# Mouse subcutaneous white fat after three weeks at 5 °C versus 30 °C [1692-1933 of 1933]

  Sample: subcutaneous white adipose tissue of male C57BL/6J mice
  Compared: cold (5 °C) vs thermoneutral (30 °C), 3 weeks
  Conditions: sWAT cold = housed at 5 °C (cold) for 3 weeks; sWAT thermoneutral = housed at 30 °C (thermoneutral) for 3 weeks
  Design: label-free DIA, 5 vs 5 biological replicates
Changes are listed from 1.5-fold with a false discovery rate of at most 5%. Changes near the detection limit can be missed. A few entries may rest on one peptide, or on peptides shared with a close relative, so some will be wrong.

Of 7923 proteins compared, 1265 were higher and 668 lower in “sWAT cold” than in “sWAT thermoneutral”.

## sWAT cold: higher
  Probable gluconokinase (Idnk); 1.7x, 5/5 agree
  F-BAR and double SH3 domains protein 1 (Fchsd1); 1.7x, 5/5 agree
  ATP synthase F(0) complex subunit e, mitochondrial (Atp5me); 1.7x, 5/5 agree
  Heme-binding protein 2 (Hebp2); 1.7x, 5/5 agree
  GMP reductase 1 (Gmpr); 1.7x, 5/5 agree
  Threonine synthase-like 1 (Thnsl1); 1.7x, 5/5 agree
  Putative GTP-binding protein 6 (Gtpbp6); 1.7x, 5/5 agree
  Uroporphyrinogen decarboxylase (Urod); 1.7x, 5/5 agree
  Mitochondrial dicarboxylate carrier (Slc25a10); 1.7x, 5/5 agree
  Acyl-CoA-binding protein (Dbi); 1.7x, 5/5 agree
  Mitochondrial ornithine transporter 1 (Slc25a15); 1.7x, 5/5 agree
  Lysophospholipase-like protein 1 (Lyplal1); 1.7x, 5/5 agree
  MOB kinase activator 3A (Mob3a); 1.7x, 4/4 agree
  5'-AMP-activated protein kinase subunit gamma-3 (Prkag3); 1.7x, 2/2 agree
  Lysosomal cobalamin transporter ABCD4 (Abcd4); 1.7x, 5/5 agree
  Copper transport protein ATOX1 (Atox1); 1.7x, 5/5 agree
  Outer kinetochore KNL1 complex subunit ZWINT (Zwint); 1.7x, 5/5 agree
  ATP synthase F(0) complex subunit C2, mitochondrial (Atp5mc2); 1.7x, 5/5 agree
  Actin-related protein 5 (Actr5); 1.7x, 4/4 agree
  Hydroxyacylglutathione hydrolase, mitochondrial (Hagh); 1.7x, 5/5 agree
  Phosphatidate cytidylyltransferase, mitochondrial (Tamm41); 1.7x, 5/5 agree
  Synaptojanin-2-binding protein (Synj2bp); 1.7x, 5/5 agree
  Death-associated protein kinase 3 (Dapk3); 1.7x, 5/5 agree
  ATP synthase peripheral stalk subunit d, mitochondrial (Atp5pd); 1.7x, 5/5 agree
  Peroxisomal targeting signal 2 receptor (Pex7); 1.7x, 5/5 agree
  Uncharacterized protein C6orf47 homolog (D17h6s53e); 1.7x, 5/5 agree
  von Willebrand factor A domain-containing protein 5B2 (Vwa5b2); 1.7x, 5/5 agree
  Tetratricopeptide repeat protein 4 (Ttc4); 1.7x, 5/5 agree
  Ubiquitin-associated domain-containing protein 1 (Ubac1); 1.7x, 5/5 agree
  Ankyrin repeat domain-containing protein 46 (Ankrd46); 1.7x, 5/5 agree
  BLOC-1-related complex subunit 8 (Borcs8); 1.7x, 5/5 agree
  Methylmalonate-semialdehyde/malonate-semialdehyde dehydrogenase [acylating], mitochondrial (Aldh6a1); 1.7x, 5/5 agree
  Bifunctional methylenetetrahydrofolate dehydrogenase/cyclohydrolase 2, mitochondrial (Mthfd2l); 1.7x, 5/5 agree
  Activated CDC42 kinase 1 (Tnk2); 1.7x, 5/5 agree
  Transmembrane protein 65 (Tmem65); 1.7x, 5/5 agree
  Glyceraldehyde-3-phosphate dehydrogenase (Gapdh); 1.7x, 5/5 agree
  Acyl-protein thioesterase 1 (Lypla1); 1.7x, 5/5 agree
  Protein NipSnap homolog 1 (Nipsnap1); 1.7x, 5/5 agree
  V-type proton ATPase subunit F (Atp6v1f); 1.7x, 5/5 agree
  Ubiquitin-conjugating enzyme E2 R1 (Cdc34); 1.7x, 5/5 agree
  Sulfiredoxin-1 (Srxn1); 1.7x, 5/5 agree
  ATP synthase F(1) complex catalytic subunit beta, mitochondrial (Atp5f1b); 1.7x, 5/5 agree
  Aquaporin-7 (Aqp7); 1.7x, 5/5 agree
  Aldehyde dehydrogenase, mitochondrial (Aldh2); 1.7x, 5/5 agree
  Lysophosphatidic acid phosphatase type 6 (Acp6); 1.7x, 5/5 agree
  Hemoglobin subunit beta-1 (Hbb-b1/Hbb-b2); 1.7x, 5/5 agree
  Protrudin (Zfyve27); 1.7x, 5/5 agree
  Phospholemman (Fxyd1); 1.7x, 5/5 agree
  ATP synthase F(0) complex subunit k, mitochondrial (Atp5mk); 1.7x, 5/5 agree
  La-related protein 4 (Larp4); 1.7x, 5/5 agree
  Catalase (Cat); 1.7x, 5/5 agree
  Aspartate aminotransferase, cytoplasmic (Got1); 1.7x, 5/5 agree
  StAR-related lipid transfer protein 7, mitochondrial (Stard7); 1.7x, 5/5 agree
  ER membrane protein complex subunit 6 (Emc6); 1.7x, 5/5 agree
  Glycerol-3-phosphate phosphatase (Pgp); 1.7x, 5/5 agree
  Putative monooxygenase p33MONOX (P33monox); 1.6x, 5/5 agree
  Band 3 anion transport protein (Slc4a1); 1.6x, 5/5 agree
  Bisphosphoglycerate mutase (Bpgm); 1.6x, 5/5 agree
  E3 ubiquitin-protein ligase MARCHF5 (Marchf5); 1.6x, 5/5 agree
  Hydroxymethylglutaryl-CoA synthase, cytoplasmic (Hmgcs1); 1.6x, 5/5 agree
  SPRY domain-containing protein 4 (Spryd4); 1.6x, 5/5 agree
  STE20-related kinase adapter protein beta (Stradb); 1.6x, 5/5 agree
  NADPH:adrenodoxin oxidoreductase, mitochondrial (Fdxr); 1.6x, 5/5 agree
  Small COPII coat GTPase SAR1B (Sar1b); 1.6x, 5/5 agree
  Glycosylphosphatidylinositol-anchored high density lipoprotein-binding protein 1 (Gpihbp1); 1.6x, 5/5 agree
  Aldehyde dehydrogenase, cytosolic 1 (Aldh1a7/Aldh1a1/Aldh2/…); 1.6x, 5/5 agree
  V-type proton ATPase subunit G 1 (Atp6v1g1); 1.6x, 5/5 agree
  (Lyso)-N-acylphosphatidylethanolamine lipase (Abhd4); 1.6x, 5/5 agree
  Serine hydroxymethyltransferase, cytosolic (Shmt1); 1.6x, 5/5 agree
  Seipin (Bscl2); 1.6x, 5/5 agree
  Glutathione S-transferase A3 (Gsta3); 1.6x, 5/5 agree
  Eukaryotic translation initiation factor 4E type 3 (Eif4e3); 1.6x, 5/5 agree
  ATP synthase F(1) complex subunit gamma, mitochondrial (Atp5f1c); 1.6x, 5/5 agree
  Regulator of microtubule dynamics protein 2 (Rmdn2); 1.6x, 5/5 agree
  Guanine nucleotide-binding protein G(I)/G(S)/G(O) subunit gamma-11 (Gng11); 1.6x, 5/5 agree
  Eukaryotic translation initiation factor 2 subunit 3, Y-linked (Eif2s3y); 1.6x, 5/5 agree
  Sortilin-related receptor (Sorl1); 1.6x, 5/5 agree
  Succinyl-CoA:3-ketoacid coenzyme A transferase 1, mitochondrial (Oxct1); 1.6x, 5/5 agree
  Large ribosomal subunit protein eL29 (Rpl29); 1.6x, 5/5 agree
  Gamma-taxilin (Txlng); 1.6x, 5/5 agree
  Bcl-2-like protein 2 (Bcl2l2); 1.6x, 5/5 agree
  Asparaginyl-tRNA synthetase (Nars2); 1.6x, 5/5 agree
  6-phosphofructo-2-kinase/fructose-2,6-bisphosphatase 1 (Pfkfb1); 1.6x, 5/5 agree
  ATP synthase F(0) complex subunit j, mitochondrial (Atp5mj); 1.6x, 5/5 agree
  DnaJ homolog subfamily C member 28 (Dnajc28); 1.6x, 5/5 agree
  Eukaryotic translation initiation factor 4E-binding protein 1 (Eif4ebp1); 1.6x, 5/5 agree
  Vesicle transport through interaction with t-SNAREs homolog 1B (Vti1b); 1.6x, 5/5 agree
  Diacylglycerol O-acyltransferase 1 (Dgat1); 1.6x, 5/5 agree
  p53 and DNA damage-regulated protein 1 (Pdrg1); 1.6x, 5/5 agree
  85/88 kDa calcium-independent phospholipase A2 (Pla2g6); 1.6x, 5/5 agree
  tRNA dimethylallyltransferase (Trit1); 1.6x, 5/5 agree
  Major facilitator superfamily domain-containing protein 8 (Mfsd8); 1.6x, 5/5 agree
  Dematin (Dmtn); 1.6x, 5/5 agree
  Coiled-coil domain-containing protein 90B, mitochondrial (Ccdc90b); 1.6x, 5/5 agree
  NLR family member X1 (Nlrx1); 1.6x, 5/5 agree
  Mesothelin (Msln); 1.6x, 5/5 agree
  Serine/threonine-protein phosphatase 2A 56 kDa regulatory subunit beta isoform (Ppp2r5b); 1.6x, 5/5 agree
  Phospholipid hydroperoxide glutathione peroxidase GPX4 (Gpx4); 1.6x, 5/5 agree
  Glycerate kinase (Glyctk); 1.6x, 5/5 agree
  Microtubule-associated protein RP/EB family member 3 (Mapre3); 1.6x, 5/5 agree
  FMR1-interacting protein NUFIP2 (Nufip2); 1.6x, 5/5 agree
  S-adenosylhomocysteine hydrolase-like protein 1 (Ahcyl1); 1.6x, 5/5 agree
  Chloride intracellular channel protein 5 (Clic5); 1.6x, 5/5 agree
  Leucine-zipper-like transcriptional regulator 1 (Lztr1); 1.6x, 4/5 agree
  DnaJ homolog subfamily A member 4 (Dnaja4); 1.6x, 5/5 agree
  Isovaleryl-CoA dehydrogenase, mitochondrial (Ivd); 1.6x, 5/5 agree
  Acyl-coenzyme A synthetase ACSM5, mitochondrial (Acsm5); 1.6x, 5/5 agree
  Caspase-3 (Casp3); 1.6x, 5/5 agree
  Leucine zipper protein 1 (Luzp1); 1.6x, 5/5 agree
  Iron-sulfur clusters transporter ABCB7, mitochondrial (Abcb7); 1.6x, 5/5 agree
  Patatin-like phospholipase domain-containing protein 7 (Pnpla7); 1.6x, 5/5 agree
  Cardiomyopathy-associated protein 5 (Cmya5); 1.6x, 5/5 agree
  Protein FAM13A (Fam13a); 1.6x, 5/5 agree
  Ubiquitin carboxyl-terminal hydrolase MINDY-2 (Mindy2); 1.6x, 5/5 agree
  Protein S100-B (S100b); 1.6x, 5/5 agree
  Coiled-coil domain-containing protein 127 (Ccdc127); 1.6x, 5/5 agree
  Nucleolar protein 3 (Nol3); 1.6x, 5/5 agree
  Triosephosphate isomerase (Tpi1); 1.6x, 5/5 agree
  2-(3-amino-3-carboxypropyl)histidine synthase subunit 1 (Dph1); 1.6x, 5/5 agree
  Large ribosomal subunit protein eL36 (Rpl36); 1.6x, 5/5 agree
  E3 ubiquitin-protein ligase RNF5 (Rnf5); 1.6x, 5/5 agree
  Saccharopine dehydrogenase-like oxidoreductase (Sccpdh); 1.6x, 5/5 agree
  Protoporphyrinogen oxidase (Ppox); 1.6x, 5/5 agree
  Choline dehydrogenase, mitochondrial (Chdh); 1.6x, 5/5 agree
  ATP synthase F(0) complex subunit g, mitochondrial (Atp5mg); 1.6x, 5/5 agree
  SH2B adapter protein 2 (Sh2b2); 1.6x, 5/5 agree
  Tyrosine-protein phosphatase non-receptor type 4 (Ptpn4); 1.6x, 5/5 agree
  DNA polymerase subunit gamma-2 (Polg2); 1.6x, 5/5 agree
  Short/branched chain specific acyl-CoA dehydrogenase, mitochondrial (Acadsb); 1.6x, 5/5 agree
  Pyridoxal phosphate homeostasis protein (Plpbp); 1.6x, 5/5 agree
  Bifunctional apoptosis regulator (Bfar); 1.6x, 5/5 agree
  Golgi SNAP receptor complex member 1 (Gosr1); 1.6x, 5/5 agree
  ATP synthase F(0) complex subunit a (Mtatp6); 1.6x, 5/5 agree
  Ankyrin-1 (Ank1); 1.6x, 5/5 agree
  Ubiquitin-like FUBI-ribosomal protein eS30 fusion protein (Fau); 1.6x, 5/5 agree
  Mitochondrial glutathione transporter SLC25A40 (Slc25a40); 1.6x, 5/5 agree
  Small glutamine-rich tetratricopeptide repeat-containing protein alpha (Sgta); 1.6x, 5/5 agree
  F-box/LRR-repeat protein 4 (Fbxl4); 1.6x, 5/5 agree
  3-ketoacyl-CoA thiolase A, peroxisomal (Acaa1a); 1.6x, 5/5 agree
  Membrane progesterone receptor epsilon (Paqr9); 1.6x, 5/5 agree
  ATPase family gene 2 protein homolog A (Afg2a); 1.6x, 5/5 agree
  cAMP-dependent protein kinase type II-beta regulatory subunit (Prkar2b); 1.6x, 5/5 agree
  RNA-binding protein Musashi homolog 2 (Msi2); 1.6x, 5/5 agree
  P-selectin (Selp); 1.6x, 5/5 agree
  Aldehyde dehydrogenase family 3 member B2 (Aldh3b2); 1.6x, 5/5 agree
  TraB domain-containing protein (Trabd); 1.6x, 5/5 agree
  Omega-amidase NIT2 (Nit2); 1.6x, 5/5 agree
  Ras-related protein Rab-18 (Rab18); 1.6x, 5/5 agree
  Acyl-coenzyme A diphosphatase FITM2 (Fitm2); 1.6x, 5/5 agree
  Glycophorin-C (Gypc); 1.6x, 5/5 agree
  Calcium-regulated heat stable protein 1 (Carhsp1); 1.6x, 5/5 agree
  ATP synthase peripheral stalk subunit b, mitochondrial (Atp5pb); 1.6x, 5/5 agree
  BCL2/adenovirus E1B 19 kDa protein-interacting protein 3-like (Bnip3l); 1.6x, 5/5 agree
  Glutamate--cysteine ligase regulatory subunit (Gclm); 1.6x, 5/5 agree
  cAMP-dependent protein kinase type II-alpha regulatory subunit (Prkar2a/Prkar2b); 1.6x, 5/5 agree
  Fumarylacetoacetase (Fah); 1.6x, 5/5 agree
  Protein-L-isoaspartate O-methyltransferase domain-containing protein 1 (Pcmtd1); 1.6x, 5/5 agree
  Phenylalanine--tRNA ligase alpha subunit (Farsa); 1.6x, 5/5 agree
  E3 ubiquitin-protein ligase RNF123 (Rnf123); 1.6x, 5/5 agree
  Histone acetyltransferase KAT6B (Kat6b); 1.6x, 4/4 agree
  Methionine aminopeptidase 1 (Metap1); 1.6x, 5/5 agree
  Solute carrier family 35 member E3 (Slc35e3); 1.6x, 5/5 agree
  B-cell receptor-associated protein 31 (Bcap31); 1.6x, 5/5 agree
  ATP synthase F(1) complex subunit alpha, mitochondrial (Atp5f1a); 1.6x, 5/5 agree
  Peroxisomal ATPase PEX1 (Pex1); 1.6x, 5/5 agree
  Proteasome activator complex subunit 4 (Psme4); 1.6x, 5/5 agree
  Phospholipid-transporting ATPase IA (Atp8a1); 1.6x, 5/5 agree
  Syntaxin-18 (Stx18); 1.6x, 5/5 agree
  Partner of Y14 and mago (Pym1); 1.6x, 5/5 agree
  Sorting nexin-10 (Snx10); 1.6x, 5/5 agree
  4-hydroxy-2-oxoglutarate aldolase, mitochondrial (Hoga1); 1.6x, 5/5 agree
  Glucose-fructose oxidoreductase domain-containing protein 1 (Gfod1); 1.6x, 5/5 agree
  Multiple coagulation factor deficiency protein 2 homolog (Mcfd2); 1.6x, 5/5 agree
  DNA-directed RNA polymerase, mitochondrial (Polrmt); 1.6x, 5/5 agree
  ATP-dependent 6-phosphofructokinase, platelet type (Pfkp); 1.6x, 5/5 agree
  Mitochondrial outer membrane protein SLC25A46 (Slc25a46); 1.6x, 5/5 agree
  Phosphomannomutase 1 (Pmm1/Pmm2); 1.6x, 5/5 agree
  V-type proton ATPase subunit D (Atp6v1d); 1.6x, 5/5 agree
  Very-long-chain (3R)-3-hydroxyacyl-CoA dehydratase 2 (Hacd2); 1.6x, 5/5 agree
  Integrator complex assembly factor WDR73 (Wdr73); 1.6x, 5/5 agree
  DNA polymerase epsilon subunit 4 (Pole4); 1.5x, 4/4 agree
  Dysferlin (Dysf); 1.5x, 5/5 agree
  Cytosol aminopeptidase (Lap3); 1.5x, 5/5 agree
  Ammonium transporter Rh type A (Rhag); 1.5x, 5/5 agree
  Peroxisomal membrane protein 11B (Pex11b); 1.5x, 5/5 agree
  Isocitrate dehydrogenase [NADP], mitochondrial (Idh2); 1.5x, 5/5 agree
  2-iminobutanoate/2-iminopropanoate deaminase (Rida); 1.5x, 5/5 agree
  Ubiquitin-related modifier 1 (Urm1); 1.5x, 5/5 agree
  Small VCP/p97-interacting protein (Svip); 1.5x, 5/5 agree
  Large ribosomal subunit protein uL29 (Rpl35); 1.5x, 5/5 agree
  Perilipin-1 (Plin1); 1.5x, 5/5 agree
  Eukaryotic translation initiation factor 4E-binding protein 2 (Eif4ebp2); 1.5x, 5/5 agree
  Tripartite motif-containing protein 42 (Trim42); 1.5x, 5/5 agree
  Protein PET117 homolog, mitochondrial (Pet117); 1.5x, 5/5 agree
  Guanine nucleotide-binding protein G(I)/G(S)/G(O) subunit gamma-T2 (Gngt2); 1.5x, 4/5 agree
  Metalloendopeptidase OMA1, mitochondrial (Oma1); 1.5x, 5/5 agree
  DnaJ homolog subfamily B member 6 (Dnajb6/Dnajb2); 1.5x, 5/5 agree
  V-type proton ATPase subunit E 1 (Atp6v1e1); 1.5x, 5/5 agree
  Mitochondrial inner membrane protein Mpv17 (Mpv17); 1.5x, 5/5 agree
  MAP kinase-activated protein kinase 3 (Mapkapk3); 1.5x, 5/5 agree
  Deoxyribonuclease TATDN1 (Tatdn1); 1.5x, 5/5 agree
  Glutamine-dependent NAD(+) synthetase (Nadsyn1); 1.5x, 5/5 agree
  Diacylglycerol O-acyltransferase 2 (Dgat2); 1.5x, 5/5 agree
  UBX domain-containing protein 4 (Ubxn4); 1.5x, 5/5 agree
  Trem-like transcript 1 protein (Treml1); 1.5x, 5/5 agree
  UDP-N-acetylglucosamine transferase subunit ALG13 (Alg13); 1.5x, 5/5 agree
  Peroxisomal acyl-coenzyme A oxidase 2 (Acox2); 1.5x, 5/5 agree
  G-protein coupled receptor family C group 5 member B (Gprc5b); 1.5x, 5/5 agree
  Serine/threonine-protein phosphatase 2A 65 kDa regulatory subunit A beta isoform (Ppp2r1b); 1.5x, 5/5 agree
  Dynamin-1-like protein (Dnm1l); 1.5x, 5/5 agree
  D-glutamate cyclase, mitochondrial (Dglucy); 1.5x, 5/5 agree
  Eukaryotic translation initiation factor 2 subunit 2 (Eif2s2); 1.5x, 5/5 agree
  Carbonic anhydrase 1 (Ca1); 1.5x, 5/5 agree
  UMP-CMP kinase (Cmpk1); 1.5x, 5/5 agree
  Unconventional myosin-VIIa (Myo7a); 1.5x, 5/5 agree
  Proteasome subunit beta type-6 (Psmb6); 1.5x, 5/5 agree
  Peroxisomal membrane protein PEX13 (Pex13); 1.5x, 5/5 agree
  Histone deacetylase complex subunit SAP30L (Sap30l); 1.5x, 5/5 agree
  Dynein axonemal assembly factor 10 (Dnaaf10); 1.5x, 5/5 agree
  PDZ domain-containing protein GIPC1 (Gipc1); 1.5x, 5/5 agree
  Complement C1r subcomponent-like protein (C1rl); 1.5x, 5/5 agree
  Aflatoxin B1 aldehyde reductase member 2 (Akr7a2); 1.5x, 5/5 agree
  Huntingtin-interacting protein K (Hypk); 1.5x, 5/5 agree
  2-amino-3-ketobutyrate coenzyme A ligase, mitochondrial (Gcat); 1.5x, 5/5 agree
  Kelch domain-containing protein 7A (Klhdc7a); 1.5x, 5/5 agree
  Ganglioside GM2 activator (Gm2a); 1.5x, 5/5 agree
  Caveolae-associated protein 2 (Cavin2); 1.5x, 5/5 agree
  L-lactate dehydrogenase A chain (Ldha); 1.5x, 5/5 agree
  Haloacid dehalogenase-like hydrolase domain-containing 5 (Hdhd5); 1.5x, 5/5 agree
  Translation initiation factor eIF2B subunit beta (Eif2b2); 1.5x, 5/5 agree
  Selenide, water dikinase 2 (Sephs2); 1.5x, 5/5 agree
  Protein ZNRD2 (Znrd2); 1.5x, 5/5 agree
  Volume-regulated anion channel subunit LRRC8D (Lrrc8d); 1.5x, 5/5 agree
  Phenylalanine--tRNA ligase beta subunit (Farsb); 1.5x, 5/5 agree
  Vitamin K-dependent gamma-carboxylase (Ggcx); 1.5x, 5/5 agree
  Adipocyte plasma membrane-associated protein (Apmap); 1.5x, 5/5 agree
  NADH-cytochrome b5 reductase 1 (Cyb5r1); 1.5x, 5/5 agree
  Tyrosine 3-monooxygenase (Th); 1.5x, 5/5 agree
  Pyridoxine-5'-phosphate oxidase (Pnpo); 1.5x, 5/5 agree
  Ankyrin repeat and sterile alpha motif domain-containing protein 1B (Anks1b); 1.5x, 5/5 agree
  Histone-lysine N-methyltransferase SETDB1 (Setdb1); 1.5x, 5/5 agree
  3',5'-cyclic-AMP phosphodiesterase 4A (Pde4a); 1.5x, 5/5 agree